**Polar metabolites (HILIC positive mode) in surface particulate matter at a coastal station in the eastern tropical North Pacific, 10 m**

Particles from 10 m depth at a coastal station off Mexico, above the eastern tropical North Pacific oxygen deficient zone, were collected on 0.2 µm filters and extracted for polar metabolites. The surface water here is oxygenated and dominated by phytoplankton and bacteria. Metabolites were measured by targeted hydrophilic-interaction LC-MS in positive ion mode.

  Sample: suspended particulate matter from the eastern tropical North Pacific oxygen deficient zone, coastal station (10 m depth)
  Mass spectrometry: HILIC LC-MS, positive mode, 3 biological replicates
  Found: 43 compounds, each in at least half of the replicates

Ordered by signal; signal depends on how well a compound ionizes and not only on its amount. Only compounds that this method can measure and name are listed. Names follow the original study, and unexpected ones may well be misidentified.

  Betaine
  Homarine
  Trimethylamine N-oxide
  Dimethylsulfoniopropionate
  Proline
  Turicine
  Trigonelline
  Adenosine
  Stachydrine
  Arginine
  Adenine
  4-Hydroxyisoleucine
  Leucine
  Carnitine
  Nicotinic acid or Nicotinamide
  Guanine
  Glutamic acid
  Creatine
  Glutamine
  Cytosine
  Tyrosine
  Guanosine
  Methionine
  Deoxyadenosine
  CAR 2:0
  Lysine
  Alanine
  Sarcosine
  CAR 3:0
  Threonine
  beta-Alanine
  Glycine
  Glucosylglycerol
  Aspartic acid
  Asparagine
  Arsenobetaine
  trans-4-Hydroxyproline
  S-Adenosylmethionine
  Hypotaurine
  CAR 4:0
  S-Adenosylhomocysteine
  Chitobiose
  Cystathionine

Glycine betaine and homarine lead the list, with trimethylamine N-oxide and dimethylsulfoniopropionate next, reflecting the osmolytes typical of marine phytoplankton. Signal strength differs between compounds for a given amount, so the ranking is a rough guide.